== bro1 – Vacuolar protein-sorting protein bro1, Schizosaccharomyces pombe ==

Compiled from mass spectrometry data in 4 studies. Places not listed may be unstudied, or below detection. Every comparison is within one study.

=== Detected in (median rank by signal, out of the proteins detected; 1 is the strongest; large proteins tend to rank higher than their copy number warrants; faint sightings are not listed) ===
  cultured cells [no. 1100 of 2400 (3 studies, 980 to 1300)]

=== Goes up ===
  Schizosaccharomyces pombe whole-cell lysates; phosphate-free medium for 12 h vs before starvation: 1.3x
  Schizosaccharomyces pombe whole-cell lysates; phosphate-free medium for 24 h vs before starvation: 1.4x